# TRNT1 (tRNA nucleotidyl transferase 1) in Equus caballus

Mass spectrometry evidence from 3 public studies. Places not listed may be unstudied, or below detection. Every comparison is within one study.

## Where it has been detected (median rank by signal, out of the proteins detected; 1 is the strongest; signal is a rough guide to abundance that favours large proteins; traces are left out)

* myofibroblasts [no. 1600 of 3200 (1 study)]
* left ventricle [no. 2000 of 3600 (2 studies, 1800 to 2200)]
* right ventricle [no. 2400 of 4600 (1 study)]
* right atrium [no. 2300 of 3900 (2 studies, 2000 to 2600)]
* left atrium [no. 2300 of 3800 (2 studies, 2100 to 2500)]